## Proteins in dissected cortical layers of the E15.5 mouse embryonic cerebral cortex (1 to 249 of 6992)

Cerebral cortex from mouse embryos at day 15.5 was dissected into the ventricular/subventricular zone, the intermediate zone and the cortical plate. At this stage, newborn neurons leave the proliferative zones and migrate along radial glial fibres toward the cortical plate. The study examined Teneurin-4, an adhesion molecule that binds either itself or Latrophilins but not both at once, and how its levels differ across these layers. Contrary to its usual description as an adhesion molecule, its self-binding in the cortical plate reduced neuron attachment to radial glia, whereas Latrophilin binding in the intermediate zone promoted it. This list combines all three layers.

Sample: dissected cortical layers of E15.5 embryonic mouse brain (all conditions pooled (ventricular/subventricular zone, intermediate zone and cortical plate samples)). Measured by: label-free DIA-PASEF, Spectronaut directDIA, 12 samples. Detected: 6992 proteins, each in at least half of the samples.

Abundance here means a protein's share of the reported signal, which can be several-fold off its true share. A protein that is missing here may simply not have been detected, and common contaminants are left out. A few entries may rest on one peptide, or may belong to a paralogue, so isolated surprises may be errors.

| Gene name | Abundance (ppm) |
| --- | --- |
| Actb | 49000 |
| Tuba1a | 15000 |
| Eef1a1 | 14000 |
| Tubb4b | 12000 |
| H2ax | 9200 |
| Hsp90ab1 | 9000 |
| Hbb-bs | 8900 |
| Stmn1 | 8800 |
| Ppia | 8500 |
| Ywhaz | 8400 |
| Hspa8 | 8000 |
| Ckb | 7900 |
| Pkm | 7100 |
| Ptma | 6900 |
| Gapdh | 6400 |
| Tubb3 | 5900 |
| Atp5f1a | 5700 |
| Tubb5 | 5600 |
| Hba-a1 | 5300 |
| Slc25a5 | 5200 |
| Tubb2a | 5100 |
| Actg1 | 4900 |
| Eno1 | 4500 |
| H1-3 | 4200 |
| Ran | 4000 |
| Cfl1 | 4000 |
| Prdx2 | 4000 |
| Pebp1 | 3900 |
| Atp5f1b | 3800 |
| Calm1/Calm2/Calm3 | 3800 |
| Tubb2b | 3700 |
| Hspe1 | 3700 |
| Hnrnpk | 3500 |
| Mif | 3400 |
| Basp1 | 3200 |
| Crmp1 | 3100 |
| H2bc26/H2bu2 | 3100 |
| Nme1 | 3100 |
| Dpysl3 | 3000 |
| Eef2 | 2900 |
| Ldha | 2900 |
| Fabp5 | 2900 |
| Slc25a4 | 2700 |
| Eef1g | 2600 |
| Marcks | 2600 |
| Pfn1 | 2500 |
| Dpysl2 | 2500 |
| Mdh2 | 2400 |
| Fabp7 | 2300 |
| H1-4 | 2200 |
| Nono | 2100 |
| Vcp | 2000 |
| Ywhae | 2000 |
| Hnrnpa2b1 | 1900 |
| Prdx1 | 1900 |
| Tuba4a | 1900 |
| Hsp90aa1 | 1900 |
| Fabp3 | 1800 |
| Rps3 | 1800 |
| Hbb-y | 1800 |
| Ube2n | 1800 |
| Hsp90b1 | 1700 |
| Dpysl5 | 1700 |
| Hmgb1 | 1700 |
| Uchl1 | 1700 |
| H1-5 | 1700 |
| H2bc7/H2bc14/H2bc3/… | 1700 |
| Eftud2 | 1700 |
| Pdia3 | 1700 |
| Iqcf3 | 1700 |
| Cct8 | 1700 |
| Pgk1 | 1700 |
| Eif4a2 | 1600 |
| Tkt | 1600 |
| Cct2 | 1600 |
| Eif4a1 | 1600 |
| Calr | 1600 |
| Hnrnpu | 1600 |
| Fus | 1600 |
| Tmsb4x | 1600 |
| Hnrnpa1 | 1600 |
| Ddx39a | 1500 |
| Dcx | 1500 |
| Mtco2 | 1500 |
| Hnrnpab | 1400 |
| Map1b | 1400 |
| Cs | 1400 |
| Tpi1 | 1400 |
| Rack1 | 1400 |
| Gdi2 | 1400 |
| Map1lc3b | 1400 |
| Ywhab | 1400 |
| H2ac20/Hist2h2aa1 | 1400 |
| Lmnb1 | 1400 |
| Txn | 1400 |
| Rpsa | 1400 |
| Sod1 | 1400 |
| Dbn1 | 1400 |
| Got2 | 1300 |
| Nasp | 1300 |
| Rps28 | 1300 |
| Map2 | 1300 |
| Cotl1 | 1300 |
| Pgam5 | 1300 |
| Ddx5 | 1300 |
| Hmgb2 | 1300 |
| Dhx9 | 1300 |
| Trim28 | 1300 |
| Rplp2 | 1200 |
| Tardbp | 1200 |
| Rdx | 1200 |
| Uba1 | 1200 |
| Arhgdia | 1200 |
| Hnrnpd | 1200 |
| Pafah1b3 | 1200 |
| Mdh1 | 1200 |
| H4c1 | 1200 |
| Cox4i1 | 1200 |
| Cct3 | 1200 |
| Hnrnpf | 1100 |
| Cct6a | 1100 |
| Cox5a | 1100 |
| H3c2 | 1100 |
| Ldhb | 1100 |
| Rab1a | 1100 |
| Hmgb3 | 1100 |
| Acat2 | 1100 |
| Hnrnph2 | 1100 |
| Stip1 | 1100 |
| Hspd1 | 1100 |
| Gng2 | 1100 |
| Anp32a | 1100 |
| Vim | 1100 |
| Phgdh | 1100 |
| Sptan1 | 1100 |
| Hint1 | 1000 |
| Fscn1 | 1000 |
| Eef1b | 1000 |
| Pgam1 | 1000 |
| Ywhag | 1000 |
| Cox6c | 990 |
| Rtn1 | 990 |
| Vdac1 | 990 |
| Marcksl1 | 990 |
| Aco2 | 990 |
| Prdx6 | 990 |
| Hnrnpdl | 960 |
| Afg2a | 960 |
| Atp5mf | 950 |
| Tmpo | 950 |
| Snrpd3 | 950 |
| Rpl4 | 950 |
| Rplp1 | 940 |
| Ppwd1 | 930 |
| Ddah2 | 930 |
| Psma7 | 930 |
| Abracl | 920 |
| Hspa5 | 920 |
| Hbz | 920 |
| Pdia6 | 920 |
| Dbi | 920 |
| Eef1d | 920 |
| Rac1 | 900 |
| Tcp1 | 900 |
| Tpm3 | 900 |
| Gnb2 | 880 |
| Ube2v1 | 880 |
| Rps25 | 880 |
| Hbb-bh1 | 870 |
| Ndufa4 | 870 |
| Arf3/Arf1 | 860 |
| Rcc2 | 860 |
| Sfpq | 860 |
| Srsf2 | 850 |
| Cct4 | 850 |
| Acat1 | 840 |
| Lrrc59 | 840 |
| Pgrmc1 | 840 |
| Hnrnpa3 | 840 |
| Ppib | 830 |
| Sarnp | 830 |
| Park7 | 830 |
| Rpl18 | 830 |
| Snrnp70 | 820 |
| Rpl6 | 820 |
| Idh1 | 820 |
| Kbtbd3 | 820 |
| Rpl23a | 810 |
| Gnao1 | 810 |
| Ywhaq | 810 |
| Pafah1b2 | 800 |
| Rps16 | 800 |
| Fubp1 | 790 |
| Rps19 | 790 |
| Nup85 | 780 |
| Psma1 | 780 |
| Rab11b | 780 |
| Phb2 | 770 |
| Ncam1 | 770 |
| Acox2 | 750 |
| Rps8 | 750 |
| Gpm6a | 750 |
| Tmsb10 | 740 |
| Eif5a | 740 |
| Rps4x | 740 |
| Hnrnph1 | 740 |
| P4hb | 730 |
| Ppp2ca | 730 |
| Rpl27a | 720 |
| Pcbp2 | 710 |
| Srsf3 | 700 |
| Npm1 | 700 |
| Rps6 | 700 |
| Aldoc | 700 |
| Fkbp3 | 690 |
| Rps14 | 690 |
| Cpsf1 | 690 |
| Pcbp1 | 690 |
| Vdac3 | 690 |
| Rps2 | 690 |
| Atp5po | 680 |
| Nap1l1 | 680 |
| Srsf1 | 680 |
| Rps13 | 680 |
| Ddx39b | 670 |
| Sumo3 | 670 |
| Serbp1 | 670 |
| Set | 670 |
| Rbbp7 | 670 |
| Mapre1 | 660 |
| Mapt | 660 |
| Rps9 | 660 |
| Cct5 | 660 |
| Khsrp | 650 |
| Vat1 | 650 |
| Golgb1 | 650 |
| Snrpd2 | 650 |
| Dstn | 650 |
| Hspa9 | 640 |
| Prmt1 | 640 |
| Rps7 | 630 |
| Phb1 | 630 |
| Uqcrfs1 | 630 |
| Syncrip | 630 |
| Sh3bgrl | 620 |
| Cct7 | 620 |
| Rad23b | 620 |
| Dync1h1 | 620 |
| Cltc | 610 |

Values are each protein's share of the total protein signal, not absolute amounts, and each sample pooled the tissue of three brains. Cytoskeletal proteins lead the list, with actin and several tubulins including the neuron-specific Tubb3. Stathmin, Basp1, Marcks and the Crmp family proteins Crmp1 and Dpysl3 are also high, which fits a developing cortex full of growing and migrating neurons. Haemoglobin chains rank near the top because the fresh embryonic tissue contained blood.